**I79_021040 (Glucose-6-phosphate 1-dehydrogenase), Cricetulus griseus**

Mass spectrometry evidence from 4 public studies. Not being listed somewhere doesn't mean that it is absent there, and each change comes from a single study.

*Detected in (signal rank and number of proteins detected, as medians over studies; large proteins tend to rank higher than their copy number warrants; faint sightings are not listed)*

- CHO-K1 cells [rank 470 of 5000 (2 studies, 470 to 480)]
- CHO-K1GS cells [rank 1600 of 4700 (1 study)]

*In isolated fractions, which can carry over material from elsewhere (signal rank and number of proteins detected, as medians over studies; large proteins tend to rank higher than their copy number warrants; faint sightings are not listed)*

- CHO cells, subcellular fractions pooled [rank 540 of 4600 (1 study)]
- CHO cells, culture medium [rank 400 of 1400 (1 study)]